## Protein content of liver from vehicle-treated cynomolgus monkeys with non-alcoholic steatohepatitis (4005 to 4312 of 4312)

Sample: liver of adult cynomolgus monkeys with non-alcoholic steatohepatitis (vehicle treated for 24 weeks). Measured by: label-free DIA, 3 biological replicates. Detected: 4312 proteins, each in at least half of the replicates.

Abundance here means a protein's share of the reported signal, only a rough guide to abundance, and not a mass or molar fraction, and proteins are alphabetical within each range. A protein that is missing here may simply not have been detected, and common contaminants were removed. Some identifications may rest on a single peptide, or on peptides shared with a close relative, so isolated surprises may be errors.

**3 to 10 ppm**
Gene	Accession	Name
A0A2K5TT64	A0A2K5TT64	WD_REPEATS_REGION domain-containing protein
A0A2K5X497	A0A2K5X497	C-type mannose receptor 2
ACAP2	A0A2K5X406	Uncharacterized protein
CETP	P47896	Cholesteryl ester transfer protein
CFHR4	A0A2K5VA46	Uncharacterized protein
DNMBP	A0A2K5TXI2	Uncharacterized protein
EGM_01265	A0A2K5TS28	DED domain-containing protein
EGM_01859	A0A2K5TUZ4	Cysteine string protein
EGM_03292	G7PHU6	c-Myc-binding protein Mm-1
EGM_13541	G7P3B9	Non-specific serine/threonine protein kinase
EGM_13570	A0A2K5X103	Dishevelled associated activator of morphosis 2
EGM_17788	G7PE64	Inter-alpha-trypsin inhibitor heavy chain H2
F11	G7PKF5	Uncharacterized protein
FAM160B2	A0A2K5VVP7	FHF complex subunit HOOK interacting protein 2B
LAMB2	A0A2K5UQY0	Uncharacterized protein
LRRC1	G7P2V8	Uncharacterized protein
LRRC41	A0A2K5X584	Uncharacterized protein
LSM12	A0A2K5UVD9	AD domain-containing protein
MAEA	Q4R9A8	E3 ubiquitin-protein transferase MAEA
MRPS26	A0A2K5UMK5	Uncharacterized protein
MSH6	A0A2K5U6D9	DNA mismatch repair protein
NOS3	A0A2K5TWM8	Nitric oxide synthase
NRBP1	Q4R8X0	Nuclear receptor-binding protein
PLEKHA7	A0A2K5TQZ3	Uncharacterized protein
SDCBP	A0A2K5WKN0	Uncharacterized protein
SLC25A17	A0A2K5VCR3	Uncharacterized protein
SMYD3	A0A2K5TRH8	Histone-lysine N-methyltransferase
TCN2	A0A2K5WSB6	DUF4430 domain-containing protein
TPBG	Q4R8Y9	Trophoblast glycoprotein
USP16	Q4R6X7	Ubiquitin carboxyl-terminal hydrolase 16
ZFR	A0A2K5VD37	DZF domain-containing protein
ZZEF1	A0A2K5WU99	Uncharacterized protein

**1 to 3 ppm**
Id	Protein id	Protein
A0A2K5TK35	A0A2K5TK35	IK cytokine
A0A2K5U7D7	A0A2K5U7D7	WH1 domain-containing protein
A0A2K5UES2	A0A2K5UES2	Uncharacterized protein
A0A2K5UJ92	A0A2K5UJ92	Ig-like domain-containing protein
A0A2K5ULT7	A0A2K5ULT7	PH domain-containing protein
A0A2K5UMV4	A0A2K5UMV4	Uncharacterized protein
A0A2K5UPD8	A0A2K5UPD8	CCHC-type zinc finger nucleic acid binding protein
A0A2K5V629	A0A2K5V629	Ribosomal_S5_C domain-containing protein
A0A2K5VBX5	A0A2K5VBX5	Leucine-rich repeat flightless-interacting protein 1
A0A2K5VEP5	A0A2K5VEP5	A-kinase anchor protein 10, mitochondrial
A0A2K5VGD0	A0A2K5VGD0	Galectin
A0A2K5VI11	A0A2K5VI11	tRNA_edit domain-containing protein
A0A2K5VPL4	A0A2K5VPL4	BRISC and BRCA1 A complex member 1
A0A2K5W679	A0A2K5W679	Large ribosomal subunit protein bL33m
A0A2K5WH59	A0A2K5WH59	ATP-binding cassette sub-family F member 2
A0A2K5WUN2	A0A2K5WUN2	Large ribosomal subunit protein bL32m
A0A2K5WYG5	A0A2K5WYG5	Synaptosomal-associated protein 23
A0A2K5WYU1	A0A2K5WYU1	AAA domain-containing protein
A0A2K5X1L0	A0A2K5X1L0	Pre-mRNA-splicing regulator WTAP
ACOT9	A0A2K5VWW1	Uncharacterized protein
ACSS1	A0A2K5W7L5	Acetyl-coenzyme A synthetase
AKAP1	A0A2K5VCG4	RII_binding_1 domain-containing protein
ALG3	A0A2K5TUN7	Dol-P-Man:Man(5)GlcNAc(2)-PP-Dol alpha-1,3-mannosyltransferase
ANAPC1	A0A2K5X245	APC1_C domain-containing protein
ANKMY2	A0A2K5TZK0	Uncharacterized protein
ANXA6	A0A2K5W626	Annexin
ANXA9	G8F5T8	Annexin
APOF	A0A2K5W2G8	Uncharacterized protein
ARAP1	A0A2K5X5B2	Uncharacterized protein
ARFRP1	A0A2K5U7K3	Uncharacterized protein
ARHGAP18	A0A2K5U0D6	Rho-GAP domain-containing protein
ARHGEF1	A0A2K5V1B7	Uncharacterized protein
ARID1A	A0A2K5V2Y4	ARID domain-containing protein
ARMT1	Q4R526	Damage-control phosphatase ARMT1
ASRGL1	Q4R7U8	Isoaspartyl peptidase/L-asparaginase
ATP2C1	A0A2K5X235	Calcium-transporting ATPase
ATXN3	G7PCJ0	Josephin domain-containing protein
B4GALT7	A0A2K5U1V7	Uncharacterized protein
BASP1	A0A2K5UP10	Uncharacterized protein
BET1	A0A2K5UYH9	t-SNARE coiled-coil homology domain-containing protein
BRI3	A0A2K5W459	Uncharacterized protein
BRIX1	G7P7C2	Brix domain-containing protein
CASP3	Q2PFV2	Caspase-3
CASP4	G7PNL3	Uncharacterized protein
CAVIN2	G7PL26	Uncharacterized protein
CD276	A0A2K5U257	Uncharacterized protein
CFP	A0A2K5V0Z6	Uncharacterized protein
CHCHD7	Q8SPI2	Coiled-coil-helix-coiled-coil-helix domain-containing protein 7
CKAP5	A0A2K5TX01	Uncharacterized protein
COG3	A0A2K5V650	Uncharacterized protein
COX15	A0A2K5VL52	Uncharacterized protein
COX18	A0A2K5V9U5	Uncharacterized protein
COX3	A0A088CEB2	Cytochrome c oxidase subunit 3
CSRP2	A0A2K5TM03	Uncharacterized protein
DCTD	A0A2K5WHP8	CMP/dCMP-type deaminase domain-containing protein
DDX24	A0A2K5U1D1	Uncharacterized protein
DDX39A	A0A2K5VKN0	Uncharacterized protein
DDX54	A0A2K5VH50	ATP-dependent RNA helicase DDX54
DEPTOR	A0A2K5TRE6	Uncharacterized protein
DHX58	A0A2K5WGV9	Uncharacterized protein
DOCK8	A0A2K5UG46	Uncharacterized protein
DOHH	G7PYJ7	Deoxyhypusine hydroxylase
EEPD1	A0A2K5VK53	Uncharacterized protein
EGM_00701	G7NW03	FGGY carbohydrate kinase domain-containing protein
EGM_01177	G7NV80	Solute carrier family 25 member 44
EGM_01279	A0A2K5X0I3	Fibrinogen C-terminal domain-containing protein
EGM_01487	A0A2K5V0D0	Vesicle transport protein GOT1A
EGM_01557	G7NWH7	Protein kinase domain-containing protein
EGM_03356	A0A2K5VGZ8	ORM1-like protein
EGM_03415	G7PIV3	Methionyl-tRNA synthetase, cytoplasmic
EGM_04866	A0A2K5WU43	Pleckstrin
EGM_05046	G7PMT3	Thioredoxin domain-containing protein
EGM_05341	A0A2K5W7W4	Protein phosphatase 6 regulatory subunit 3
EGM_05822	G7PQM7	Phosphatidylinositol-4-phosphate 3-kinase C2 domain-containing subunit alpha
EGM_06994	G7PSB8	Lens epithelium-derived growth factor
EGM_07549	A0A2K5VJ82	Phosphatidylinositol glycan anchor biosynthesis class S
EGM_07590	G7PU07	Transcription elongation factor, mitochondrial
EGM_08340	G7PVV4	Poly [ADP-ribose] polymerase
EGM_08425	G7PW30	28S ribosomal protein S31, mitochondrial
EGM_08891	G7PWU9	Phospholipid-transporting ATPase
EGM_09608	G7PXA8	SHSP domain-containing protein
EGM_10404	G7NXR6	Cystatin domain-containing protein
EGM_10412	G7NYC7	Poly [ADP-ribose] polymerase
EGM_10589	G7NZU6	Protein kinase C delta type
EGM_10881	A0A2K5UDJ1	F-box-like/WD repeat-containing protein TBL1XR1
EGM_10917	G7NZG8	Golgi integral membrane protein 4
EGM_11759	A0A2K5V8Y3	Metallothionein
EGM_11829	A0A2K5UVF8	Phagophore assembly factor 1
EGM_11948	G7Q1M4	Mixed lineage kinase domain-like protein
EGM_12367	G7P094	BAR/IMD domain-containing adapter protein 2-like 1
EGM_12413	G7P0D3	Ribonuclease P protein subunit p20
EGM_14974	G7P7C0	Ankyrin repeat and coiled-coil structure-containing protein
EGM_15183	G7P7T9	Hcy-binding domain-containing protein
EGM_15249	G7P7Z5	Calpastatin
EGM_15291	G7P824	3'-5' RNA helicase YTHDC2
EGM_15750	A0A2K5VLN0	Endo/exonuclease/phosphatase domain-containing protein
EGM_16293	A0A2K5WI68	HD domain-containing protein 3
EGM_16913	A0A2K5VTE5	SERPIN domain-containing protein
EGM_17919	A0A2K5V5B8	Neuropilin
EGM_17947	A0A2K5USA0	Zinc finger protein KOX15
EGM_18089	G7PF34	sphinganine-1-phosphate aldolase
EGM_18299	A0A2K5TMH4	Protein DPCD
EGM_18577	A0A2K5V2H4	Pirin
EGM_19662	A0A2K5UY77	Lysine-specific demethylase 2A
EGM_19717	A0A2K5UTC6	SH3 domain-containing protein
EGM_20125	A0A2K5WFV6	Helicase SKI2W
EGM_20492	A0A2K5ULC0	E3 ubiquitin-protein ligase LRSAM1
EGM_21106	A0A2K5V5R1	IRF tryptophan pentad repeat domain-containing protein
EGM_21245	A0A2K5VGL3	Tetraspanin
ENG	A0A2K5WGQ8	ZP domain-containing protein
ERG	A0A2K5UZI1	Uncharacterized protein
EXOC7	A0A2K5UAN3	Exocyst complex component 7
F13B	A0A2K5TS80	Uncharacterized protein
FAM114A2	A0A2K5VGX0	Uncharacterized protein
FAM160A2	G7PQW3	FHF complex subunit HOOK-interacting protein 1B
FASTKD3	A0A2K5U6H9	RAP domain-containing protein
FBXO6	A0A2K5VFT6	Uncharacterized protein
FIBP	A0A2K5WSM5	Uncharacterized protein
FNBP1	A0A2K5W0F0	Uncharacterized protein
FXR1	A0A2K5TM69	Uncharacterized protein
G7P1Q6	G7P1Q6	HCV NS2 trans-regulated protein
G7P4Z5	G7P4Z5	WD_REPEATS_REGION domain-containing protein
G7PIN5	G7PIN5	Pre-mRNA-splicing factor ISY1 homolog
G7PXJ2	G7PXJ2	Glia maturation factor
G8F4V1	G8F4V1	HCV p7-trans-regulated protein 3
GBA	A0A2K5UHW9	Glucosylceramidase
GFER	A0A2K5WXL1	Sulfhydryl oxidase
GLTP	A0A2K5UDH2	GLTP domain-containing protein
GOLGA3	A0A2K5UGS7	Uncharacterized protein
GRB14	A0A2K5UYB4	Uncharacterized protein
GTF2F2	A0A2K5UGW4	General transcription factor IIF subunit 2
GTPBP1	A0A2K5TMJ7	Tr-type G domain-containing protein
HAO2	A0A2K5W646	FMN hydroxy acid dehydrogenase domain-containing protein
HSD17B10	A0A2K5V7Z8	3-hydroxyacyl-CoA dehydrogenase type-2
HVCN1	A0A2K5VVC4	Uncharacterized protein
IDUA	A0A2K5UZF4	Uncharacterized protein
IGKV4-1	A0A2K5UQY1	Immunoglobulin kappa variable 4-1
IQSEC1	A0A2K5VJG9	SEC7 domain-containing protein
IRF2BPL	A0A2K5X8V9	IRF-2BP1_2 domain-containing protein
ITFG1	A0A2K5WMQ9	T-cell immunomodulatory protein
ITGAX	A0A2K5V3H7	VWFA domain-containing protein
KBTBD11	A0A2K5U173	BTB domain-containing protein
LARP4	A0A2K5VI81	HTH La-type RNA-binding domain-containing protein
LARP7	Q4R627	La-related protein 7
LECT2	A0A2K5V3L4	Peptidase_M23 domain-containing protein
LIMD1	A0A2K5UP29	Uncharacterized protein
LSP1	A0A2K5WI28	Uncharacterized protein
MAGOH	A0A2K5V0C6	Uncharacterized protein
MAN1B1	A0A2K5W1J4	alpha-1,2-Mannosidase
MBNL1	A0A2K5U853	Uncharacterized protein
MCFD2	A0A2K5WNW9	Uncharacterized protein
MECP2	Q95LG8	Methyl-CpG-binding protein 2
MFSD8	A0A2K5VAW8	Uncharacterized protein
MGAT1	A0A2K5X428	Uncharacterized protein
MINDY1	A0A2K5X5C7	MINDY_DUB domain-containing protein
MLX	A0A2K5VRG6	BHLH domain-containing protein
MLXIPL	A0A2K5WLH4	MLX interacting protein like
MRPL46	A0A2K5WDS4	MRP-L46 domain-containing protein
MRPS15	G7NTI7	Uncharacterized protein
MRTO4	A0A2K5V748	Ribosome assembly factor mrt4
MSH2	A0A2K5TVB7	DNA mismatch repair protein
MYBBP1A	A0A2K5VWV4	Uncharacterized protein
MYO1E	A0A2K5V1T0	Uncharacterized protein
NAA10	A0A2K5VKW9	N-acetyltransferase domain-containing protein
NDUFV3	A0A2K5VN19	Uncharacterized protein
NFIA	A0A2K5U2W6	Nuclear factor 1
NFX1	A0A2K5WP48	Uncharacterized protein
NINJ1	A0A2K5WWT5	Uncharacterized protein
NISCH	A0A2K5UNA4	PX domain-containing protein
NOC4L	G7PJH4	CBF domain-containing protein
NOL11	A0A2K5UNW6	NUC205 domain-containing protein
NPL	A0A2K5WFI8	Uncharacterized protein
NT5C3A	A0A2K5WTY9	5'-nucleotidase
NUBP1	A0A2K5X7I4	Cytosolic Fe-S cluster assembly factor NUBP1
NUDT6	A0A2K5VM39	Nudix hydrolase domain-containing protein
NUP58	A0A2K5W1M4	Uncharacterized protein
OGFOD3	A0A2K5WE07	Fe2OG dioxygenase domain-containing protein
PARVB	A0A2K5WDT2	Parvin beta
PBXIP1	G7NUJ4	Uncharacterized protein
PDGFRB	A0A2K5TUS0	Platelet-derived growth factor receptor beta
PIGG	A0A2K5V847	Uncharacterized protein
PLXNB1	A0A2K5VBD0	Sema domain-containing protein
PPFIA1	A0A2K5V6C9	Uncharacterized protein
PPM1G	Q4R4V2	Protein phosphatase 1G
PPM1K	A0A2K5USB1	PPM-type phosphatase domain-containing protein
PPP6R1	A0A2K5TWW4	Uncharacterized protein
PRMT3	A0A2K5WKJ8	C2H2-type domain-containing protein
PSMB10	A0A2K5W2Y2	Proteasome subunit beta
PSME3	Q4R4V3	Proteasome activator complex subunit 3
PTMS	G7PJN2	Uncharacterized protein
PTPRG	A0A2K5VK93	Uncharacterized protein
PUS1	A0A2K5WUH2	PseudoU_synth_1 domain-containing protein
PYCR1	A0A2K5TMS2	Pyrroline-5-carboxylate reductase
Q4R7I5	Q4R7I5	Testis cDNA, clone: QtsA-15187, similar to human chromosome 7 open reading frame 28B (C7orf28B)
Q4R7U7	Q4R7U7	Vacuolar protein sorting-associated protein 33A
RAB4B	A0A2K5V7T2	Ras-related protein Rab-4
RARRES2	G7P1Z9	Uncharacterized protein
RBMS1	A0A2K5X7R7	Uncharacterized protein
RBPMS2	A0A2K5VT66	RRM domain-containing protein
RFC1	A0A2K5VXM2	Replication factor C subunit 1
RPAP1	A0A2K5VZ95	Uncharacterized protein
RPF2	A0A2K5X7A2	Brix domain-containing protein
RPP30	A0A2K5UTN7	Uncharacterized protein
SEC22A	Q4R866	Vesicle-trafficking protein SEC22a
SERPINA7	A0A2K5WSY1	SERPIN domain-containing protein
SERPINB10	A0A2K5V9V3	SERPIN domain-containing protein
SFXN4	A0A2K5VDV4	Uncharacterized protein
SLC27A1	G7PZT0	AMP-binding domain-containing protein
SLC7A2	A0A2K5URE1	AA_permease_C domain-containing protein
SLMAP	A0A2K5TQI3	FHA domain-containing protein
SNW1	A0A2K5TM10	SKIP_SNW domain-containing protein
SOWAHC	A0A2K5TP86	ANK_REP_REGION domain-containing protein
SPAG9	A0A2K5VDV8	RH2 domain-containing protein
STARD4	A0A2K5UQQ0	START domain-containing protein
STK10	A0A2K5U587	Protein kinase domain-containing protein
STX10	A0A2K5WXH7	t-SNARE coiled-coil homology domain-containing protein
SYAP1	A0A2K5UYB8	BSD domain-containing protein
SYNGR2	G7PSX5	MARVEL domain-containing protein
TAPBP	A0A2K5U9T6	Ig-like domain-containing protein
TBC1D24	A0A2K5VWN6	Uncharacterized protein
TCF25	A0A2K5WUL5	Uncharacterized protein
TGOLN2	A0A2K5W5R7	Uncharacterized protein
THOC2	A0A2K5W0N2	Uncharacterized protein
THOC6	A0A2K5TN66	WD_REPEATS_REGION domain-containing protein
TLR3	B3Y624	Toll-like receptor 3
TMEM38B	A0A2K5X7D5	Uncharacterized protein
TRABD	A0A2K5WNU3	Uncharacterized protein
TRANK1	A0A2K5TUA5	Uncharacterized protein
TRIP11	A0A2K5U710	GRIP domain-containing protein
TRIP4	A0A2K5U6M3	ASCH domain-containing protein
TRMT1L	Q4R6C7	tRNA (guanine(27)-N(2))-dimethyltransferase
TSPAN7	A0A2K5W605	Tetraspanin
TTC9C	Q9BGT1	Tetratricopeptide repeat protein 9C
TXNL4A	A0A2K5U5Y9	Uncharacterized protein
UBE3C	A0A2K5U9A8	HECT domain-containing protein
UBR1	A0A2K5WU24	E3 ubiquitin-protein ligase
VCPIP1	G7PBY8	OTU domain-containing protein
VPS28	A0A2K5TKI0	Vacuolar protein sorting-associated protein 28 homolog
VWF	A0A2K5X4G5	Uncharacterized protein
WDR59	A0A2K5U623	Uncharacterized protein
WDR92	A0A2K5VZV2	WD_REPEATS_REGION domain-containing protein
XIRP2	A0A2K5U9T7	Uncharacterized protein
XPO5	A0A2K5WLU2	Importin N-terminal domain-containing protein
YBX3	A0A2K5X3V1	CSD_1 domain-containing protein
YTHDF3	A0A2K5VFT2	YTH domain-containing protein

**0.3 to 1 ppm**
Id	Accession	Name
A0A2K5U8N1	A0A2K5U8N1	Rho guanine nucleotide exchange factor 9
A0A2K5VTA9	A0A2K5VTA9	Zyg-11 family member A, cell cycle regulator
A0A2K5W699	A0A2K5W699	Apolipoprotein D
A0A2K5WWH6	A0A2K5WWH6	Ribosomal_L19e domain-containing protein
ANAPC4	A0A2K5WKI1	Anaphase-promoting complex subunit 4
ANGPTL3	A0A2K5UDC5	Fibrinogen C-terminal domain-containing protein
AP5Z1	A0A2K5V2P3	Uncharacterized protein
CAMSAP3	A0A2K5U7E0	Uncharacterized protein
CASKIN2	A0A2K5W4M8	Uncharacterized protein
CCNY	A0A2K5TS76	CYCLIN domain-containing protein
DTX2	A0A2K5W5A6	Uncharacterized protein
EGM_03679	G7PJC5	Stabilin-2
EGM_08400	A0A2K5V6Q7	Trans-activated by hepatitis C virus core protein 1
EGM_13414	G7P4L7	Phosphatase 1 nuclear targeting subunit
EGM_13622	G7P3Z4	TPR_REGION domain-containing protein
EGM_14515	G7P5U4	Beta-sarcoglycan
EGM_16089	G7P900	D-glucuronyl C5-epimerase
I7GL70	I7GL70	Large ribosomal subunit protein bL32m
IGFBP7	A0A2K5V311	Uncharacterized protein
MFAP2	A0A2K5WR60	ShKT domain-containing protein
PARP9	A0A2K5US48	Uncharacterized protein
PLCB1	A0A2K5VG05	1-phosphatidylinositol 4,5-bisphosphate phosphodiesterase
PPP1R12C	A0A2K5U640	Protein phosphatase 1 regulatory subunit
RNF149	A0A2K5WK84	RING-type domain-containing protein
SCYL3	A0A2K5W6E3	Protein kinase domain-containing protein
ST3GAL5	A0A2K5VGK2	Uncharacterized protein
TOR2A	A0A2K5VHH0	Torsin
UGP2	A0A2K5VCE4	Uncharacterized protein
VPS37A	A0A2K5W985	VPS37 C-terminal domain-containing protein

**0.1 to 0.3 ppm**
Gene name	Accession	Description
ATRX	A0A2K5V081	Uncharacterized protein
EGM_14082	G7P3L6	Calcium homeostasis modulator protein 5